5567448, Uncharacterized protein, Aedes aegypti

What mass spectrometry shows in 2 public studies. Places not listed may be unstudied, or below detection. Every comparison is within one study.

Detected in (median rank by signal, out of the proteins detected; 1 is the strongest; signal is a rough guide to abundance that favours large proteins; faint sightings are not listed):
• midgut | #940 of 2900 (1 study)
• embryo (Aedes aegypti with Wolbachia pipientis) | #630 of 1000 (1 study)
• testis (Aedes aegypti with Wolbachia pipientis) | #1100 of 2400 (1 study)